# Chloride intracellular channel protein (CLIC4) in Canis lupus [E2RGI4]

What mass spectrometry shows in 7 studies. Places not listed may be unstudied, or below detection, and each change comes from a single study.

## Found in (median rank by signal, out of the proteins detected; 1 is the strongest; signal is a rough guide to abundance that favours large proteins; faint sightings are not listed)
endothelial colony-forming cells — #560 of 7200 (1 study)
cerebrospinal fluid — #640 of 1000 (1 study)
mammary tumor — #1200 of 2000 (1 study)

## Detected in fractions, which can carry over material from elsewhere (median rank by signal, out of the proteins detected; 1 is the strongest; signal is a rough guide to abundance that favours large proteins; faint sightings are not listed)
MDCK cells, extracellular vesicles — #37 of 570 (1 study)
adipose-derived mesenchymal stem cells, culture medium — #120 of 400 (1 study)
proximal colon, mucus — #600 of 3200 (1 study)
distal colon, mucus — #740 of 3600 (1 study)
cecum, mucus — #670 of 2700 (1 study)

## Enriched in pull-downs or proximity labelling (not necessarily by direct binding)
Pals1-APEX2-EGFP (0 min) vs NES-APEX2 control — streptavidin pull-downs of APEX2 proximity-labelled proteins from MDCK-II cells — 2.2-fold (n=4)

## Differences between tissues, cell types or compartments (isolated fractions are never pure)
SEC fraction 3 vs SEC fraction 4 — pooled cerebrospinal fluid from dogs — 7.8-fold higher (n=3)
SEC fraction 3 vs SEC fraction 5 — pooled cerebrospinal fluid from dogs — 90-fold higher (n=3)
proximal colon vs jejunum — gastrointestinal mucus from dogs — 16-fold higher (n=2)